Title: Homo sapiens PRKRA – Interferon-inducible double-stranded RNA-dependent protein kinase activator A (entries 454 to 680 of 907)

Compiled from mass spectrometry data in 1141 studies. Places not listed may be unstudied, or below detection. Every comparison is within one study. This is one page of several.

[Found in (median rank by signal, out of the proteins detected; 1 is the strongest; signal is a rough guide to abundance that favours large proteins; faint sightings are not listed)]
SGBS preadipocytes; rank 1600 of 2600 (1 study)
MDA-MB-468 cells; rank 2300 of 5600 (5 studies, 1800 to 3300)
HEL92.1.7 cells; rank 2400 of 5800 (1 study)
CFPAC-1 cells; rank 1500 of 2300 (1 study)
UT-7 cells; rank 2400 of 5900 (1 study)
KGN cells; rank 2000 of 4100 (3 studies, 1800 to 2000)
K029A cells; rank 2500 of 6600 (1 study)
pericytes; rank 2500 of 6500 (1 study)
LNCaP cells; rank 2400 of 6100 (6 studies, 1900 to 3400)
PSN1 cells; rank 2900 of 8900 (1 study)
HFF-1 cells (Homo sapiens with Human betaherpesvirus 5); rank 2200 of 5100 (1 study)
cardiac fibroblasts; rank 1800 of 3200 (2 studies, 1700 to 1900)
monocyte-derived mature dendritic cells; rank 1900 of 3900 (1 study)
muscle-tendon tissue; rank 1700 of 3000 (1 study)
induced regulatory T cells; rank 1800 of 3500 (1 study)
KM12L4a cells; rank 2300 of 5600 (1 study)
A-498 cells; rank 2300 of 5300 (2 studies)
H460 cells; rank 2200 of 4800 (2 studies, 2000 to 2300)
HEK293 cells; rank 2500 of 6500 (40 studies, middle half 2000 to 2900)
HEL cells; rank 2300 of 5500 (1 study)
vertebra bone marrow; rank 2300 of 5400 (1 study)
cardiac microtissue; rank 1800 of 3300 (1 study)
NALM-6 cells; rank 2800 of 8100 (1 study)
melanoma tumor; rank 1600 of 2700 (1 study)
SUP-T1 cells; rank 1600 of 2700 (2 studies, 1500 to 1700)
bone marrow mesenchymal progenitor cells; rank 1900 of 3500 (1 study)
prostate tumor orthograft (Homo sapiens with Mus musculus); rank 1700 of 3000 (1 study)
kidney endothelial cells; rank 2900 of 8500 (1 study)
brain endothelial cells; rank 2900 of 8500 (1 study)
293T cells; rank 2300 of 5400 (2 studies, 2200 to 2500)
iPSC-derived astrocytes; rank 2600 of 6800 (4 studies, 1200 to 3400)
EBC-1 cells; rank 2200 of 5000 (2 studies, 1700 to 2800)
HUVEC; rank 2600 of 6500 (5 studies, 1600 to 3300)
SaOS-2 cells; rank 2700 of 7000 (1 study)
BT-20 cells; rank 2500 of 6000 (2 studies, 2300 to 2700)
gingival fibroblasts (Homo sapiens with Human alphaherpesvirus 1); rank 2300 of 5200 (1 study)
SW1463 cells; rank 3000 of 8600 (1 study)
spleen; rank 1800 of 3200 (1 study)
Expi293F cells; rank 1900 of 3400 (1 study)
aortic endothelial cells; rank 2500 of 6100 (2 studies, 2100 to 2900)
AML blasts; rank 2400 of 5800 (2 studies, 2400 to 2500)
stem cell-derived cardiomyocyte aggregates; rank 2000 of 4000 (1 study)
aortic smooth muscle cells; rank 2300 of 5300 (1 study)
adipocytes; rank 2000 of 3700 (2 studies, 950 to 3000)
HCC1937 cells; rank 2100 of 4100 (1 study)
CHME3 cells; rank 2000 of 3800 (1 study)
OVSAHO cells; rank 2300 of 5000 (1 study)
Flp-In T-REx 293 cells; rank 2900 of 8300 (1 study)
retinal pigment epithelium; rank 2700 of 7100 (1 study)
SiHa cells (Homo sapiens with Human papillomavirus type 16); rank 2000 of 3900 (1 study)
proximal tubular epithelial cells; rank 2600 of 6400 (1 study)
THP-1 cells; rank 2500 of 5900 (13 studies, middle half 2300 to 3300)
A2780 cells; rank 2500 of 6100 (4 studies, 1400 to 2800)
SeAx cells; rank 1900 of 3500 (1 study)
AML cells; rank 2500 of 5800 (4 studies, 1400 to 3700)
medulla oblongata; rank 1800 of 2900 (1 study)
pancreatic cancer cell lines; rank 1900 of 3500 (1 study)
visceral adipose tissue; rank 1500 of 2300 (1 study)
pericytes (Homo sapiens with Severe acute respiratory syndrome coronavirus 2); rank 2600 of 6500 (1 study)
mature monocyte-derived dendritic cells; rank 2000 of 3800 (1 study)
MM.1S cells; rank 2500 of 5600 (8 studies, middle half 2100 to 2700)
MEL202 R625G-DEG cells; rank 2900 of 7900 (1 study)
chronic lymphocytic leukemia cells; rank 2000 of 3800 (3 studies, 1400 to 2500)
PC-3 and PC-3M cells; rank 1700 of 2600 (1 study)
colon mucosa; rank 2000 of 3700 (4 studies, 1700 to 2100)
H1975 cells; rank 1800 of 3000 (1 study)
mitral valve; rank 1800 of 3000 (1 study)
iPSC-derived macrophages; rank 3100 of 9100 (1 study)
iPSC-derived microglia; rank 2700 of 6700 (2 studies)
pericytes (Homo sapiens with Human immunodeficiency virus 1 with Severe acute respiratory syndrome coronavirus 2); rank 2600 of 6500 (1 study)
melanoma; rank 2800 of 7300 (3 studies, 1800 to 4300)
LS174T cells; rank 2300 of 4700 (2 studies, 2200 to 2300)
GSC456 glioblastoma stem cells; rank 2800 of 7000 (1 study)
pleura; rank 2500 of 5500 (1 study)
HFFF2 cells (Homo sapiens with Human betaherpesvirus 5); rank 2700 of 6800 (1 study)
Panc-1 cells; rank 2700 of 6600 (5 studies, 1800 to 3000)
monocytes; rank 1800 of 2800 (1 study)
MDA-MB-231 cells; rank 2500 of 5700 (22 studies, middle half 2200 to 2800)
MelJuSo cells; rank 2700 of 6700 (1 study)
HSMM-C3 cells; rank 2100 of 4100 (1 study)
Mono-Mac-6 cells; rank 2600 of 6000 (1 study)
liver metastasis; rank 2800 of 7000 (1 study)
AC16 cells; rank 2700 of 6500 (2 studies, 2600 to 2700)
monocyte-derived mature dendritic cells (Homo sapiens with Human alphaherpesvirus 2); rank 2100 of 3900 (1 study)
ALL-SIL cells; rank 1900 of 3300 (1 study)
ME-1 cells; rank 2500 of 5800 (1 study)
colon organoids; rank 1900 of 3300 (3 studies, 1300 to 3000)
LM3 cells; rank 2400 of 5300 (1 study)
MOLM-13 cells; rank 2600 of 5800 (3 studies, 850 to 2600)
cardiac endothelial cells; rank 3100 of 8400 (1 study)
Kasumi-1 cells; rank 2300 of 4500 (3 studies, 1600 to 2800)
monocytes (Homo sapiens with Zika virus); rank 1800 of 2800 (1 study)
UPMM2 cells; rank 1800 of 3000 (1 study)
MIA PaCa-2 cells; rank 2600 of 6100 (9 studies, middle half 1900 to 2900)
carotid atherosclerotic plaque; rank 2200 of 4400 (1 study)
exocrine pancreas; rank 2600 of 5800 (2 studies, 2300 to 2900)
breast; rank 2800 of 6600 (2 studies, 2100 to 3400)
blood outgrowth endothelial cells; rank 3100 of 8300 (1 study)
H441 cells; rank 3000 of 7700 (2 studies, 2900 to 3100)
H226 cells; rank 1900 of 3100 (1 study)
NCI-H1568 cells; rank 2900 of 7200 (1 study)
epidermis of skin equivalent; rank 2100 of 3700 (1 study)
bone marrow plasma cells; rank 2400 of 4900 (2 studies, 1400 to 3500)
THP-1 cells (Homo sapiens with Semliki Forest virus); rank 2400 of 4900 (1 study)
monocyte-derived mature dendritic cells (Homo sapiens with Human alphaherpesvirus 1); rank 2100 of 3900 (1 study)
epithelium overlying fibroblastic foci; rank 1700 of 2500 (1 study)
RT-112 cells; rank 1700 of 2600 (1 study)
JSQ-3 cells; rank 2000 of 3300 (1 study)
EA.hy926 cells; rank 3100 of 7900 (2 studies, 2600 to 3600)
MCF7-TR cells; rank 1900 of 3100 (1 study)
Huh-7 Lunet cells; rank 1800 of 2700 (1 study)
pluripotent stem cells; rank 2600 of 5600 (1 study)
mature monocyte-derived dendritic cells (Homo sapiens with human herpesvirus 1); rank 2100 of 3800 (1 study)
SUM159PT cells; rank 2600 of 5600 (5 studies, 1900 to 3800)
iPSC-derived cardiomyocyte differentiation culture; rank 2300 of 4400 (1 study)
RERF-LC-KJ cells; rank 2000 of 3300 (1 study)
A431/CCKBR cells; rank 2100 of 3500 (1 study)
NCI-H23 cells; rank 2700 of 6100 (2 studies, 2500 to 3000)
UPMD2 cells; rank 2000 of 3200 (1 study)
A549 cells (Homo sapiens with Severe acute respiratory syndrome coronavirus 2); rank 2200 of 4100 (4 studies, 1500 to 3200)
liver sinusoidal endothelial cells; rank 2900 of 6800 (1 study)
trophoblast stem cells; rank 2500 of 5200 (2 studies, 2300 to 2800)
prostate cancer cells; rank 3200 of 8400 (2 studies, 2800 to 3600)
choroid plexus organoids; rank 2800 of 6300 (1 study)
mature monocyte-derived dendritic cells (Homo sapiens with human herpesvirus 2); rank 2200 of 3800 (1 study)
stem cell-derived cerebral organoids; rank 2600 of 5600 (1 study)
OCI-AML3 cells; rank 2300 of 4300 (3 studies, 1600 to 2300)
SCC-25 cells; rank 2000 of 3300 (1 study)
T cells; rank 2300 of 4400 (5 studies, 1300 to 3100)
epidermis; rank 1800 of 2600 (1 study)
cholangiocytes; rank 3000 of 7500 (1 study)
cultured breast cell line; rank 2900 of 6900 (1 study)
CD4+ CAR-T cells; rank 2500 of 5100 (1 study)
limbal epithelial stem cells; rank 2300 of 4100 (1 study)
dermal microvascular endothelial cells; rank 2900 of 6700 (2 studies, 2200 to 3700)
tear fluid; rank 2000 of 3100 (2 studies, 1900 to 2100)
SIG-M5 cells; rank 2700 of 5800 (1 study)
umbilical vein endothelial cells; rank 2700 of 5900 (3 studies, 1800 to 3100)
KMS-34 cells; rank 2500 of 4700 (1 study)
fibroblasts (Homo sapiens with human cytomegalovirus); rank 2900 of 6600 (1 study)
IGROV1 cells; rank 2600 of 5200 (1 study)
acute myeloid leukemia cells; rank 2400 of 4300 (1 study)
Flp-In 293 cells; rank 3200 of 7700 (1 study)
Patu-T cells; rank 1900 of 2800 (1 study)
LX-2 cells; rank 3100 of 7300 (2 studies, 2900 to 3300)
HFFF-TERT fibroblasts; rank 3000 of 6900 (2 studies, 2300 to 3800)
T2 cells; rank 2500 of 4700 (1 study)
interventricular septum; rank 2700 of 5400 (1 study)
cultured cancer cells; rank 3300 of 8300 (1 study)
T47D cells; rank 2700 of 5600 (5 studies, 1500 to 3400)
HFFF-TERT fibroblasts (Homo sapiens with Human betaherpesvirus 5); rank 3100 of 7000 (2 studies, 2800 to 3300)
naive pluripotent stem cells; rank 2400 of 4300 (1 study)
QBI-293 cells; rank 3100 of 7000 (1 study)
PL-21 cells; rank 2800 of 5700 (1 study)
HFFF-TERT fibroblasts (Homo sapiens with human cytomegalovirus); rank 3100 of 7300 (1 study)
microglia; rank 3100 of 7200 (1 study)
HFFF-TERT fibroblasts (Homo sapiens with Vaccinia virus); rank 3100 of 6900 (2 studies, 2400 to 3800)
neutrophils; rank 2600 of 5000 (1 study)
Huh7 xenograft tumor (Homo sapiens with Mus musculus); rank 2500 of 4400 (1 study)
UM-UC-3 cells; rank 2400 of 4100 (2 studies, 1700 to 3100)
SK-N-BE(2)-C cells; rank 2600 of 4700 (1 study)
A673 cells; rank 2900 of 5900 (2 studies, 1800 to 4000)
pelvis; rank 2800 of 5400 (1 study)
aortic valve; rank 2300 of 3800 (1 study)
thymus; rank 2100 of 3100 (1 study)
HEK293A cells; rank 2500 of 4400 (1 study)
H4 neuroglioma cells; rank 2200 of 3500 (1 study)
trophectoderm stem cells; rank 2100 of 3000 (1 study)
patient-derived tumoroids; rank 3100 of 6600 (1 study)
kidney cortex; rank 3000 of 6200 (1 study)
low-density neutrophils; rank 2200 of 3200 (1 study)
blastocyst; rank 2900 of 5800 (1 study)
DU145 cells; rank 3000 of 6200 (2 studies, 2600 to 3400)
N/TERT keratinocytes; rank 2600 of 4700 (1 study)
ileum; rank 2300 of 3500 (1 study)
HaCaT cells (Homo sapiens with Human alphaherpesvirus 1); rank 2900 of 5800 (1 study)
right atrial appendage; rank 2400 of 3900 (1 study)
GP2d cells; rank 3000 of 6200 (1 study)
IMR-90 cells; rank 3300 of 7500 (1 study)
activated CD4+ T cells; rank 2200 of 3400 (1 study)
NIH:OVCAR-3 cells; rank 2700 of 4900 (1 study)
colorectal adenoma; rank 2800 of 5200 (2 studies, 2400 to 3100)
HEK293 Flp-In cells; rank 3600 of 8400 (1 study)
143B cells; rank 2600 of 4500 (1 study)
OE33 cells; rank 2600 of 4600 (2 studies, 1800 to 3500)
PLB-985 cells; rank 3000 of 5900 (1 study)
thyroid gland; rank 2500 of 4100 (2 studies, 2200 to 2800)
AGS cells; rank 2800 of 5300 (3 studies, 2500 to 2900)
QH cells; rank 2300 of 3500 (1 study)
monocyte-derived macrophages; rank 2800 of 5000 (4 studies, 2000 to 2900)
pancreatic stellate cells; rank 2600 of 4200 (1 study)
honeycomb cyst airway; rank 2400 of 3500 (1 study)
kidney tubules; rank 2800 of 5000 (1 study)
TEX cells; rank 3300 of 6800 (1 study)
Caki-1 cells; rank 2300 of 3400 (1 study)
vertebra; rank 3000 of 5700 (1 study)
A375 cells; rank 3100 of 6000 (12 studies, middle half 2700 to 3700)
peripheral blood mononuclear cells; rank 3200 of 6100 (4 studies, 2200 to 4000)
OCI-Ly1 cells; rank 3600 of 7900 (1 study)
bronchoalveolar lavage fluid; rank 2800 of 4600 (1 study)
OVCAR-8 cells; rank 3300 of 6300 (2 studies, 3100 to 3400)
imBMEP-A cells; rank 2400 of 3500 (1 study)
jejunal mucosa; rank 3300 of 6400 (1 study)
rectal cancer; rank 2600 of 4000 (1 study)
22Rv1 cells; rank 3000 of 5200 (5 studies, 2000 to 3800)
macrophages; rank 2600 of 3900 (1 study)
blood neutrophils; rank 2700 of 4200 (2 studies, 2400 to 3100)
pelvis bone marrow; rank 3100 of 5500 (1 study)
KBM-7 cells; rank 3700 of 7500 (1 study)
DAOY cells; rank 3300 of 5900 (2 studies)
skin-derived mast cells; rank 2700 of 4100 (1 study)
Panc 10.05 cells; rank 3200 of 5500 (1 study)
iPSC-derived endothelial cells; rank 3500 of 6700 (1 study)
urothelial cells; rank 3700 of 7500 (1 study)
urothelial cells (Homo sapiens with BK polyomavirus); rank 3700 of 7500 (1 study)
ES-2 cells; rank 3000 of 4800 (1 study)
MEG-01 cells; rank 3700 of 7300 (2 studies, 3500 to 3800)
placenta barrier model; rank 3600 of 7000 (1 study)
NCI-H929 cells; rank 4000 of 8500 (1 study)
A549 cells (Homo sapiens with Simian adenovirus Y25 with Severe acute respiratory syndrome coronavirus 2); rank 3500 of 6400 (1 study)
intestinal organoid monolayers (Homo sapiens with microbial community); rank 3500 of 6300 (1 study)
liver; rank 3200 of 5200 (10 studies, middle half 2800 to 3400)
adrenal gland; rank 3600 of 6900 (2 studies, 2700 to 4600)
LM2 cells; rank 3700 of 7400 (1 study)
A1847 cells; rank 3000 of 4400 (1 study)
JJN-3 cells; rank 4200 of 8400 (1 study)
renal proximal tubular epithelial cells; rank 4000 of 7500 (1 study)